## Oryctolagus cuniculus CA2 (Carbonic anhydrase 2)

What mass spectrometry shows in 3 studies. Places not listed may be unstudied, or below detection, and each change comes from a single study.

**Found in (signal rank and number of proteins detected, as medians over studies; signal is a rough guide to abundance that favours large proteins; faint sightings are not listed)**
• seminal plasma — rank 27 of 460 (1 study)
• liver (Oryctolagus cuniculus with Rabbit haemorrhagic disease virus) — rank 180 of 1200 (1 study)
• liver — rank 190 of 1100 (1 study)
• heart left ventricle — rank 640 of 4300 (1 study)